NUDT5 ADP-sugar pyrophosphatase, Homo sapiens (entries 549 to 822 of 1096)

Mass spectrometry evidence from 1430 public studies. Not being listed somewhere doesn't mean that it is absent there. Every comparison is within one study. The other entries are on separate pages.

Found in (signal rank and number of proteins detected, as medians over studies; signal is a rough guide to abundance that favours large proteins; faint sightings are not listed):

- skin dermal-epidermal junction: no. 570 of 920 (1 study)
- head and neck squamous cell carcinoma tumor: no. 1800 of 9200 (1 study)
- OCI-Ly1 cells: no. 1700 of 7900 (1 study)
- pelvis: no. 1400 of 5400 (1 study)
- naive pluripotent stem cells: no. 1200 of 4300 (1 study)
- PL45 cells: no. 940 of 2500 (1 study)
- VM-Cub-1 cells: no. 930 of 2400 (1 study)
- SW1710 cells: no. 960 of 2500 (1 study)
- CD34+ bone marrow cells: no. 1200 of 4100 (1 study)
- HFF-1 cells (Homo sapiens with Human betaherpesvirus 5): no. 1400 of 5100 (1 study)
- IMR-32 cells: no. 1100 of 3200 (1 study)
- intestinal organoid monolayers (Homo sapiens with microbial community): no. 1500 of 6300 (1 study)
- cancer-associated fibroblasts: no. 1600 of 6700 (2 studies, 870 to 2300)
- endothelial cells: no. 1300 of 4300 (1 study)
- BT12 cells: no. 930 of 2400 (1 study)
- Huh7 cells (Homo sapiens with Zika virus): no. 820 of 1800 (1 study)
- Panc-1 cells: no. 1400 of 5300 (7 studies, 750 to 2200)
- epidermis: no. 830 of 1800 (2 studies, 560 to 1100)
- Huh7 cells (Homo sapiens with SARS coronavirus): no. 1600 of 6500 (1 study)
- SiHa cells: no. 740 of 1400 (1 study)
- UPMD2 cells: no. 1100 of 3200 (1 study)
- C-33 A cells: no. 720 of 1400 (1 study)
- subcutaneous adipose tissue: no. 1100 of 3100 (4 studies, 660 to 2100)
- olfactory mucosa: no. 1100 of 3300 (1 study)
- MCF7-TR cells: no. 1100 of 3100 (1 study)
- epidermal keratinocytes: no. 1000 of 2600 (2 studies, 770 to 1200)
- OE33 cells: no. 1300 of 4600 (2 studies, 1000 to 1700)
- SUIT-2.028 cells: no. 830 of 1700 (1 study)
- podocytes: no. 1000 of 2700 (2 studies, 600 to 1500)
- PLB-985 cells: no. 1500 of 5900 (1 study)
- induced neurons: no. 1500 of 5900 (5 studies, 1200 to 2500)
- HEL cells: no. 1500 of 5500 (1 study)
- skull: no. 1300 of 4200 (2 studies, 1100 to 1500)
- gastric tumor stroma: no. 780 of 1500 (1 study)
- iPSC-derived cardiac cells: no. 1700 of 6800 (1 study)
- iPSC-derived astrocytes: no. 1600 of 6800 (4 studies, 1000 to 2000)
- VCaP cells: no. 1600 of 6300 (2 studies, 1300 to 1900)
- kidney: no. 1100 of 3200 (7 studies, 500 to 2300)
- SK-MEL-28 cells: no. 1700 of 7000 (2 studies, 1400 to 1900)
- semen: no. 850 of 1800 (1 study)
- SK-N-SH cells: no. 1200 of 3300 (1 study)
- frontal lobe: no. 1100 of 3000 (1 study)
- MKN cells: no. 950 of 2200 (1 study)
- oocytes: no. 880 of 1900 (1 study)
- colon goblet cells: no. 1700 of 6800 (1 study)
- THP-1 cells (Homo sapiens with Semliki Forest virus): no. 1400 of 4900 (1 study)
- HPDE cells: no. 1000 of 2500 (1 study)
- upper respiratory tract swabs (Homo sapiens with Severe acute respiratory syndrome coronavirus 2): no. 700 of 1200 (1 study)
- DKFZ-BT66 cells: no. 1500 of 5700 (1 study)
- 22Rv1 cells: no. 1400 of 5100 (9 studies, middle half 1100 to 1500)
- motor cortex: no. 1100 of 3000 (1 study)
- SEM cells: no. 1800 of 8100 (1 study)
- HFE cells: no. 840 of 1700 (1 study)
- gingival fibroblasts (Homo sapiens with Human alphaherpesvirus 1): no. 1500 of 5200 (1 study)
- jejunal enterocytes: no. 1600 of 6200 (1 study)
- stem cell-derived cardiomyocyte aggregates: no. 1300 of 4000 (1 study)
- iPSC-derived neural stem cells (Homo sapiens with Zika virus): no. 790 of 1500 (1 study)
- NUGC cells: no. 970 of 2200 (1 study)
- olfactory bulb: no. 1100 of 3000 (2 studies, 1000 to 1300)
- ovarian carcinoma: no. 1400 of 4400 (1 study)
- bone marrow mesenchymal stromal cells: no. 1400 of 4800 (2 studies, 1400 to 1500)
- rectal cancer: no. 1300 of 4000 (1 study)
- epiretinal membrane: no. 700 of 1200 (1 study)
- iPSC-derived astrocytes (Homo sapiens with JC polyomavirus): no. 1800 of 7600 (1 study)
- iPSC-derived neural stem cells (Homo sapiens with Dengue virus): no. 810 of 1500 (1 study)
- embryoid bodies: no. 1800 of 7200 (1 study)
- skin fibroblasts: no. 1400 of 4400 (7 studies, 660 to 3800)
- blood neutrophils: no. 1300 of 3900 (8 studies, middle half 1100 to 1600)
- bone marrow leukemic blasts: no. 990 of 2200 (1 study)
- monocytes: no. 1100 of 2900 (4 studies, 1100 to 1500)
- visceral adipose tissue: no. 1000 of 2300 (3 studies, 550 to 1400)
- NB4 cells: no. 1500 of 4900 (2 studies, 1300 to 1700)
- sputum: no. 1100 of 2600 (1 study)
- cultured breast cell line: no. 1800 of 6900 (1 study)
- skeletal muscle myotubes: no. 1300 of 3400 (2 studies, 1200 to 1300)
- iPSC-derived neural stem cells: no. 840 of 1500 (1 study)
- retinal pigment epithelium: no. 1800 of 7100 (1 study)
- hepatocyte-like cells: no. 1200 of 3300 (1 study)
- NCI-H929 cells: no. 2000 of 8500 (1 study)
- HBLAK cells: no. 1100 of 2400 (1 study)
- peripheral blood leukemia cells: no. 1600 of 5600 (3 studies, 1100 to 1700)
- tonsil: no. 1300 of 3600 (2 studies, 1200 to 1500)
- thyroid gland: no. 1400 of 4100 (2 studies, 1100 to 1700)
- adrenal gland: no. 1700 of 6300 (3 studies, 1300 to 1800)
- SF188 cells: no. 1200 of 2800 (1 study)
- pancreatic neuroendocrine neoplasm: no. 1800 of 7000 (1 study)
- high-grade glioma: no. 1500 of 4600 (1 study)
- maternal-fetal contact region: no. 760 of 1200 (1 study)
- pancreatic stroma: no. 980 of 2000 (1 study)
- UPMM3 cells: no. 1200 of 3200 (1 study)
- OMM2.5 cells: no. 1300 of 3400 (1 study)
- bronchial epithelial cells: no. 1500 of 4600 (2 studies, 1300 to 1600)
- bone marrow stromal stem cells: no. 1300 of 3700 (1 study)
- peripheral blood AML blasts: no. 1600 of 5500 (1 study)
- A549 cells (Homo sapiens with Human adenovirus C serotype 5): no. 1700 of 5600 (1 study)
- HFFF-TERT fibroblasts (Homo sapiens with human cytomegalovirus): no. 1700 of 5800 (1 study)
- monocyte-derived macrophages: no. 1700 of 5700 (7 studies, 740 to 1800)
- intestinal organoids: no. 760 of 1200 (2 studies, 450 to 1100)
- B cells: no. 1200 of 2900 (3 studies, 1100 to 4200)
- Expi293F cells: no. 1300 of 3400 (1 study)
- hTERT-BJ-5ta fibroblasts: no. 1100 of 2300 (1 study)
- cervical squamous cell carcinoma cells: no. 1800 of 6300 (1 study)
- Merkel cell carcinoma xenograft tumor (Homo sapiens with Mus musculus): no. 2300 of 11000 (1 study)
- ileum: no. 1300 of 3500 (1 study)
- PNT1A cells: no. 1600 of 5300 (1 study)
- lung: no. 1400 of 4000 (8 studies, middle half 1100 to 1900)
- midbrain organoids: no. 1500 of 4400 (2 studies, 1000 to 2000)
- ventricular zone: no. 1100 of 2600 (1 study)
- HFF-1 cells (Homo sapiens with Monkeypox virus): no. 1200 of 3000 (1 study)
- colorectal tumor: no. 1400 of 4000 (5 studies, 880 to 1600)
- SK-BR-3 cells: no. 1700 of 5600 (3 studies, 440 to 2000)
- monocytes (Homo sapiens with Zika virus): no. 1200 of 2800 (1 study)
- retina: no. 1400 of 4100 (2 studies, 1300 to 1600)
- Tig120 fibroblasts: no. 1300 of 3500 (1 study)
- MDA-MB-231-LM2 cells: no. 1700 of 5600 (1 study)
- olfactory neuroepithelial cells: no. 1200 of 2900 (1 study)
- osteoblasts: no. 1900 of 7100 (1 study)
- ARPE-19 cells: no. 1900 of 6600 (2 studies, 1000 to 2700)
- glioblastoma cells: no. 1800 of 6400 (5 studies, 850 to 1900)
- medulla oblongata: no. 1200 of 2900 (1 study)
- neural stem cell spheroids: no. 1200 of 2600 (1 study)
- sperm: no. 1400 of 3800 (6 studies, 720 to 3300)
- platelets: no. 1400 of 3500 (5 studies, 950 to 2100)
- thoracic aorta: no. 1900 of 6800 (1 study)
- cardiac microtissue: no. 1300 of 3300 (1 study)
- granulosa cells: no. 1500 of 4000 (4 studies, 600 to 1800)
- meibomian gland carcinoma cells: no. 1400 of 3800 (1 study)
- tubulointerstitium: no. 830 of 1300 (1 study)
- colon submucosa/wall: no. 1300 of 3000 (1 study)
- Calu-3 cells: no. 2000 of 7400 (2 studies, 910 to 3100)
- kidney tubulointerstitium: no. 1900 of 6800 (1 study)
- RD cells: no. 2000 of 7700 (2 studies, 1400 to 2700)
- exocrine pancreas: no. 1800 of 5800 (2 studies, 1500 to 2100)
- H460 cells: no. 1600 of 4800 (2 studies, 1400 to 1900)
- WI-38 cells: no. 1200 of 2500 (1 study)
- colon: no. 1600 of 4400 (6 studies, 940 to 2600)
- tumor: no. 1800 of 6200 (1 study)
- breast cell lines: no. 1100 of 2300 (1 study)
- bladder cancer cell lines: no. 1600 of 4900 (1 study)
- testis: no. 1800 of 5700 (1 study)
- pancreatic tumor: no. 1700 of 5100 (4 studies, 1100 to 2700)
- brain: no. 1600 of 4700 (5 studies, 920 to 2500)
- KM12 cells: no. 1800 of 5500 (2 studies, 760 to 2700)
- 1BR3-hTERT cells: no. 2000 of 7400 (1 study)
- astrocytes (Homo sapiens with Severe acute respiratory syndrome coronavirus 2): no. 1800 of 5600 (1 study)
- skin-derived mast cells: no. 1500 of 4100 (1 study)
- amnion: no. 1100 of 2100 (1 study)
- gastric tumor tissue immune cells: no. 980 of 1600 (1 study)
- pancreas: no. 1600 of 4500 (5 studies, 490 to 2000)
- neutrophils: no. 1300 of 2900 (5 studies, 540 to 1500)
- lymphoma cell lines: no. 2300 of 9100 (1 study)
- honeycomb cyst airway: no. 1400 of 3500 (1 study)
- WM239A cells: no. 2100 of 7200 (1 study)
- nasal secretions: no. 910 of 1400 (1 study)
- infrarenal aorta: no. 1200 of 2300 (1 study)
- placenta: no. 1100 of 2100 (2 studies, 1000 to 1200)
- lung tumor: no. 1700 of 4700 (5 studies, 1300 to 2600)
- amniotic fluid cells: no. 1000 of 1800 (3 studies, 980 to 1200)
- paraganglioma: no. 1500 of 3500 (1 study)
- colon mucosa: no. 1500 of 3700 (4 studies, 1200 to 1800)
- pancreatic islets: no. 1700 of 4700 (3 studies, 1400 to 3200)
- breast tumor: no. 1500 of 3700 (8 studies, middle half 890 to 1700)
- circulating osteoprogenitor cells: no. 1300 of 2900 (1 study)
- ascending colon: no. 1200 of 2300 (1 study)
- astrocytes (Homo sapiens with Human immunodeficiency virus 1 with Severe acute respiratory syndrome coronavirus 2): no. 1900 of 5600 (1 study)
- pancreatic ductal adenocarcinoma cells: no. 960 of 1400 (1 study)
- lung airway cells: no. 980 of 1500 (1 study)
- prefrontal cortex: no. 1800 of 5100 (2 studies, 650 to 3000)
- monocyte-derived dendritic cells: no. 1200 of 2100 (1 study)
- skin tumor: no. 2000 of 6500 (1 study)
- exocrine pancreas parenchyma: no. 1300 of 2500 (1 study)
- PC-3 and PC-3M cells: no. 1300 of 2600 (1 study)
- Ishikawa cells: no. 1900 of 5400 (2 studies, 1500 to 2200)
- metastatic tumor: no. 1200 of 2100 (1 study)
- fibroblasts (Homo sapiens with Human betaherpesvirus 5): no. 2100 of 6900 (1 study)
- bone marrow plasma cells: no. 1800 of 4900 (2 studies, 1700 to 1900)
- dentate gyrus: no. 1800 of 4900 (1 study)
- cerebral cortex: no. 1900 of 5500 (5 studies, 1400 to 2200)
- iPSC-derived cortical neurons: no. 1900 of 5500 (2 studies, 1600 to 2300)
- trigeminal ganglion: no. 1200 of 2300 (1 study)
- iPSC-derived neural cells: no. 2400 of 8300 (1 study)
- carotid artery: no. 1200 of 2200 (1 study)
- SiHa cells (Homo sapiens with Human papillomavirus type 16): no. 1600 of 3900 (1 study)
- epithelial cells: no. 1400 of 2900 (1 study)
- skin mast cells: no. 1400 of 2900 (1 study)
- HMC3 cells: no. 2400 of 8100 (2 studies, 1200 to 3600)
- Huh7 cells (Homo sapiens with MERS coronavirus): no. 2200 of 6900 (1 study)
- SU.86.86 cells: no. 2400 of 7900 (1 study)
- thrombus: no. 1100 of 1800 (2 studies, 760 to 1500)
- adipose tissue mast cells: no. 1500 of 3000 (1 study)
- CA1 region of hippocampus: no. 1900 of 5300 (1 study)
- cerebellum: no. 1600 of 3300 (2 studies, 1300 to 1800)
- patient-derived tumoroids: no. 2200 of 6600 (1 study)
- oral squamous cell carcinoma tissue: no. 1100 of 1700 (1 study)
- valve interstitial cells: no. 2400 of 7600 (1 study)
- differentiated neural progenitor cells: no. 2100 of 5900 (1 study)
- LX-2 cells: no. 2300 of 7300 (2 studies, 1700 to 2900)
- transplanted colon organoids: no. 1900 of 4700 (1 study)
- myospheres: no. 1400 of 2500 (1 study)
- pleura: no. 2100 of 5500 (1 study)
- low-grade serous ovarian cancer cells: no. 1600 of 3400 (1 study)
- 3D bone model: no. 1600 of 3300 (1 study)
- liver sinusoidal endothelial cells: no. 2300 of 6800 (1 study)
- H4 cells: no. 2000 of 5100 (1 study)
- adipose-derived stem cells: no. 1600 of 3100 (1 study)
- SCC-25 cells: no. 1600 of 3300 (1 study)
- KYSE-270 cells: no. 2600 of 8300 (1 study)
- Huh7 cells (Homo sapiens with Dengue virus): no. 1200 of 1800 (1 study)
- pancreatic tumor epithelium: no. 1600 of 3200 (1 study)
- frontal cortex: no. 1700 of 3700 (5 studies, 1000 to 2500)
- pancreatic tumor stroma: no. 1300 of 1900 (1 study)
- esophagus: no. 1700 of 3400 (5 studies, 940 to 1900)
- foreskin fibroblasts: no. 1600 of 3000 (3 studies, 1000 to 2300)
- colorectal adenoma: no. 2100 of 5200 (2 studies, 1700 to 2400)
- Burkitt lymphoma tumor: no. 2000 of 4900 (1 study)
- intestine: no. 1400 of 2200 (1 study)
- blood platelets: no. 1300 of 1900 (3 studies, 1000 to 2000)
- prostate: no. 2000 of 4700 (2 studies, 1500 to 2500)
- HSMM-C3 cells: no. 1900 of 4100 (1 study)
- prostate cancer cells: no. 2700 of 8400 (2 studies, 770 to 4600)
- meninges: no. 1600 of 2800 (2 studies, 1300 to 1800)
- OV231 cells: no. 2500 of 7200 (1 study)
- bile: no. 1300 of 2000 (2 studies, 1300 to 1400)
- mitral valve: no. 1600 of 3000 (1 study)
- NCI-H1650 cells: no. 1700 of 3300 (1 study)
- LM2 cells: no. 2600 of 7400 (1 study)
- induced hepatocytes: no. 2300 of 5900 (1 study)
- astrocytes: no. 1900 of 4000 (3 studies, 710 to 2100)
- H1975 cells: no. 1700 of 3000 (1 study)
- perirhinal cortex: no. 2200 of 4900 (1 study)
- anus: no. 1600 of 2600 (1 study)
- kidney tubules: no. 2200 of 5000 (1 study)
- dorsolateral prefrontal cortex: no. 1700 of 2800 (1 study)
- hippocampus: no. 2000 of 4200 (3 studies, 1800 to 2200)
- premotor cortex: no. 1900 of 3700 (1 study)
- entorhinal cortex: no. 2200 of 4800 (1 study)
- occipital cortex: no. 1900 of 3800 (1 study)
- oral squamous cell carcinoma: no. 2100 of 4600 (1 study)
- glioblastoma tumor: no. 1800 of 3100 (1 study)
- CuFi-5 cells: no. 1900 of 3700 (1 study)
- carotid atherosclerotic plaque: no. 2100 of 4400 (1 study)
- PEO1 cells: no. 2500 of 6300 (1 study)
- low-density neutrophils: no. 1800 of 3200 (1 study)
- left ventricle: no. 2500 of 6200 (3 studies, 2000 to 3100)
- skeletal muscle fibers: no. 1600 of 2500 (2 studies, 1200 to 2000)
- cortical neurons: no. 1500 of 2200 (1 study)
- melanoma tumor: no. 1700 of 2700 (1 study)
- ovary: no. 1900 of 3600 (2 studies, 1500 to 2400)
- esophageal epithelium: no. 1600 of 2500 (1 study)
- skull bone marrow: no. 2200 of 4300 (1 study)
- Flp-In T-REx 293 cells: no. 3000 of 8300 (1 study)
- KBM-7 cells: no. 2900 of 7500 (1 study)
- Purkinje cells: no. 2000 of 3400 (1 study)
- iris: no. 1800 of 2800 (1 study)
- myocardium: no. 2600 of 6000 (1 study)
- ABC-1 cells: no. 2000 of 3300 (1 study)
- RH36 cells: no. 2200 of 4300 (1 study)
- placental villi (Homo sapiens with Zika virus): no. 2000 of 3200 (1 study)
- cortical plate: no. 1800 of 2600 (1 study)
- bile duct: no. 2400 of 4600 (1 study)
- fibroblastic foci: no. 1800 of 2700 (1 study)
- hippocampal graft (Homo sapiens with Mus musculus): no. 3100 of 7600 (1 study)
- 451Lu cells: no. 2200 of 4000 (1 study)
- craniopharyngioma: no. 2600 of 5300 (1 study)
- LNCaP AI cells: no. 2900 of 6700 (1 study)
- femoral artery: no. 2200 of 3600 (1 study)
- temporal lobe: no. 2300 of 3800 (1 study)
- parietal cortex: no. 2300 of 3700 (1 study)
- proximal tubular epithelial cells: no. 3000 of 6400 (1 study)
- right atrium: no. 2800 of 5200 (2 studies, 2700 to 2800)
- heart left ventricle: no. 3200 of 6800 (2 studies, 3100 to 3300)
- MAST109 cells: no. 3600 of 8700 (1 study)
- left atrium: no. 2900 of 5300 (1 study)
- pheochromocytoma cells: no. 2400 of 3600 (1 study)